Title: Mus musculus Pias4 (E3 SUMO-protein ligase PIAS4)

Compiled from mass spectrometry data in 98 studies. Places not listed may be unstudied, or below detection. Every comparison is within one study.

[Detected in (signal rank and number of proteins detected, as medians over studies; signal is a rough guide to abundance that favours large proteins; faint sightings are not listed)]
mast cells  #130 of 6600 (1 study)
round spermatids  #1600 of 6100 (2 studies, 1200 to 1900)
Th2 cells  #1800 of 7100 (1 study)
cortical GFP-negative cells  #1400 of 3200 (1 study)
colon  #2500 of 9400 (2 studies, 2500 to 2600)
pelvis  #2300 of 6100 (1 study)
head  #2400 of 5800 (1 study)
T cells  #2900 of 7400 (1 study)
lineage-negative bone marrow cells  #2300 of 4000 (1 study)
anterior presomitic mesoderm  #3200 of 7500 (1 study)
somites  #3300 of 7500 (1 study)
spermatocytes  #3200 of 7000 (1 study)
embryonic fibroblasts  #3200 of 6900 (7 studies, 2000 to 4700)
CD8+ T cells  #3200 of 6800 (7 studies, 1400 to 4500)
embryonic stem cells  #3000 of 5700 (15 studies, middle half 2500 to 3500)
embryo  #3000 of 5700 (1 study)
colon epithelial cells  #3500 of 7700 (1 study)
B cells  #3400 of 6800 (2 studies, 3000 to 3700)
activated B cells  #3600 of 7800 (2 studies, 3600 to 3700)
NIH-3T3 cells  #3400 of 6800 (1 study)
MIN6 cells  #3800 of 8300 (1 study)
posterior presomitic mesoderm  #3600 of 7400 (1 study)
spermatogonia  #3600 of 7300 (1 study)
retinal progenitor cells  #2900 of 4700 (1 study)
blood progenitor cells  #4000 of 8300 (1 study)
pluripotent stem cells  #3700 of 7000 (1 study)
γδT17 cells  #3400 of 6100 (1 study)
neocortex  #3300 of 5100 (1 study)
testis  #3900 of 7200 (5 studies, 3200 to 4800)
CGR8 cells  #3500 of 6000 (1 study)
spleen  #4200 of 8700 (2 studies, 4200 to 4300)
activated CD4+ T cells  #3200 of 4800 (1 study)
gastruloids  #3400 of 5000 (1 study)
activated splenocytes  #3500 of 5000 (1 study)
embryo head  #4300 of 7400 (1 study)
Th17 cells  #4000 of 6000 (1 study)
forearm bone  #4300 of 6400 (1 study)
IMG microglial cells  #4900 of 8300 (1 study)
hematopoietic progenitor cells  #4500 of 6600 (1 study)
thymus  #4900 of 8000 (1 study)
CD4+ T cells  #4600 of 7100 (2 studies, 4300 to 4900)
C2C12 cells  #4700 of 7200 (1 study)
cytotoxic T cells  #4600 of 6800 (3 studies, 4300 to 4600)
lymph node T cells  #4700 of 7000 (1 study)
kidney  #5300 of 8700 (2 studies, 3300 to 7200)
brain  #5200 of 8300 (1 study)
lung  #5500 of 9400 (2 studies, 5000 to 6100)
ML-1 cells  #4800 of 7000 (1 study)
microglia  #4900 of 7000 (1 study)
hepatoma cells  #5500 of 8600 (1 study)
B16-F10 cells  #5100 of 7400 (1 study)

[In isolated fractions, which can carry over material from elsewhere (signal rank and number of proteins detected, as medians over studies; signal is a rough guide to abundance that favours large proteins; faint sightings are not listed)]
bone marrow neutrophils, neutrophil extracellular traps  #150 of 4600 (1 study)
bone marrow neutrophils, neutrophil extracellular traps (Mus musculus with SFTS virus)  #170 of 4200 (1 study)
embryonic stem cells, nucleus  #780 of 4900 (2 studies, 400 to 1200)
embryonic stem cells, nuclear extract  #880 of 3800 (1 study)
embryonic stem cells, chromatin  #1500 of 7900 (1 study)

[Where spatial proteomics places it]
nuclear chromatin  E14TG2a cells
chromatin  E14TG2a cells

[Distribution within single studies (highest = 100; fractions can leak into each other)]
fractions of neural stem cells: nucleus 100, whole 53, cytosol 46

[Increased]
LPS and IL-4 (24 h) vs naive — CD19+ B cells sorted from lymph nodes of adult C57BL/6 mice — 1.8x (n=3)
Lonp1 siRNA knockdown (48 h) vs non-targeting siRNA — immortalized mouse embryonic fibroblasts — quantified only in LONP1 KD (n=3)
Clpp knockout plus Lonp1 knockdown vs control — immortalized mouse embryonic fibroblasts — quantified only in CLPP KO + LONP1 KD (n=3)
Lonp1 siRNA knockdown vs non-targeting siRNA, both in Clpp knockout cells — immortalized mouse embryonic fibroblasts — quantified only in CLPP KO + LONP1 KD (n=3)
LPS (6 h) vs untreated — immortalized mouse macrophages (wild type) — 8.5x (n=3)
round spermatids vs late diplotene spermatocytes — sorted male germ cells from mouse testis — 1.6x (n=3)

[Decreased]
rapamycin vs no rapamycin, both with anti-IgM + anti-CD40 + IL-4 — primary B cells from mouse lymph nodes, activated in culture — 1.7x (n=3)
midostaurin (100 nM, 24 h) vs untreated — subcellular fractions of mouse Ba/F3 cells expressing FLT3-ITD in the juxtamembrane domain — 1.9x (n=3)
4 weeks vs 1 week of age — brain of C57BL/6J mice — 1.9x (n=9)
CYLD-deficient vs wild-type, day 3 of reprogramming — mouse embryonic fibroblasts and early iPSC colonies during reprogramming with Yamanaka factors — 1.7x (n=3)
IL-4 and IL-33 vs untreated — cultured primary mouse mast cells — 1.8x (n=4)
IgE, IL-4 and IL-33 vs untreated — cultured primary mouse mast cells — 1.9x (n=4)
4F mini-oocytes (day 21) vs in vivo fully grown oocytes — oocyte-like cells (mini-oocytes) induced in culture from mouse embryonic stem cells vs fully grown oocytes collected from ovaries of mice — 1.5x (n=3)
4 weeks vs 1 week of age — spleen of C57BL/6J mice — 1.6x (n=10)

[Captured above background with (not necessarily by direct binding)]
HA-IKZF1 wild-type pull-down vs control cells pull-down — anti-HA pull-downs from mouse B3 pre-B cells — 130x (n=3)
MBD1 MBD reader-BASU pull-down vs nuclear BASU alone — streptavidin pull-downs of nuclear lysates from mouse embryonic stem cells expressing BASU-tagged constructs — 2.9x (n=4)
TET1 pull-down from wild-type cells vs Tet1 knockout cells — anti-TET1 ChIP-MS pull-downs from mouse embryonic stem cells grown in serum plus LIF — quantified only in wild type (n=3)
TRF2 ChIP vs IgG ChIP — ChIP pull-downs of crosslinked chromatin from mouse R1E embryonic stem cells — 2.3x (n=4)
MCM2-TurboID pull-down vs control — streptavidin pull-downs of biotinylated proteins from S-phase synchronized mouse NIH3T3 cells — quantified only in MCM2 (n=2)
POLE3-TurboID pull-down vs control — streptavidin pull-downs of biotinylated proteins from S-phase synchronized mouse NIH3T3 cells — quantified only in POLE3 (n=2)
POLE4-TurboID pull-down vs control — streptavidin pull-downs of biotinylated proteins from S-phase synchronized mouse NIH3T3 cells — quantified only in POLE4 (n=2)

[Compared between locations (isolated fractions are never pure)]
nucleus vs whole cell input — mouse neural stem cells — 1.9x higher (n=4)
nucleus vs cytosol — mouse neural stem cells — 2.1x higher (n=4)
TIS vs parental cell lysate — Mus musculus T-cell blasts — quantified only in CD4 TIS (n=3)
exosomes vs parental cell lysate — Mus musculus T-cell blasts — quantified only in CD8 exosomes (n=3)